Arabidopsis thaliana EAP3 Protein ENDOPLASMIC RETICULUM-ARRESTED PEN3 [Q9S7R7]

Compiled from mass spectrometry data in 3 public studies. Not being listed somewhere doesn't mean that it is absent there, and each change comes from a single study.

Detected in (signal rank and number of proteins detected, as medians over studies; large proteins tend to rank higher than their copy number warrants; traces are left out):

- seed — rank 3800 of 7800 (1 study)
- seedling — rank 3800 of 5800 (1 study)

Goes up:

- Arabidopsis thaliana plants; carbon starvation vs control with carbon, in atg7 knockout: 1.5x (n=4)